## Rattus norvegicus ER lumen protein-retaining receptor 2 (Kdelr2)

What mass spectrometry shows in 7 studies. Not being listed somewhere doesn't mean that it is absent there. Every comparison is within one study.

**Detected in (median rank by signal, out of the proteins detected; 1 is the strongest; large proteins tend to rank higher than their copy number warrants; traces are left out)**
- primary hepatocytes	no. 1100 of 2200 (1 study)
- RCS cells	no. 1600 of 3400 (1 study)
- cardiomyocyte-neuron co-culture	no. 1600 of 2500 (1 study)
- INS-1 cells	no. 3200 of 4600 (1 study)
- INS-1E cells	no. 6100 of 10000 (1 study)

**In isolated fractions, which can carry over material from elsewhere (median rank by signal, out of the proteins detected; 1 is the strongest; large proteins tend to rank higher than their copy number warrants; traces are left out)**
- liver, microsomes	no. 1400 of 5400 (1 study)

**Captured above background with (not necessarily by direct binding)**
- UV crosslinking vs no UV, after pacSph labelling, in streptavidin pull-downs of pacSph-labelled sphingolipid-protein complexes from Sgpl1-knockout rat Ins1E cells: 8.8× (n=4, technical repeats)

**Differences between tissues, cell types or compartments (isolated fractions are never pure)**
- membrane fraction vs total lysate, in Rattus norvegicus INS-1E cells: 1.9× higher (n=3)